Title: RCL1 – RNA terminal phosphate cyclase like 1, Chlorocebus sabaeus [A0A0D9R8X8]

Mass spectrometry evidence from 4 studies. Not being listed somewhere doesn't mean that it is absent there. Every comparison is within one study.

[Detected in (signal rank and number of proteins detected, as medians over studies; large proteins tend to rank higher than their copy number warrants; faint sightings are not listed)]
  COS-7 cells | rank 2400 of 7900 (1 study)
  Vero E6 cells | rank 2800 of 5100 (2 studies, 2300 to 3300)
  Vero E6 cells (Chlorocebus sabaeus with Severe acute respiratory syndrome coronavirus 2) | rank 2800 of 4400 (3 studies, 1900 to 3200)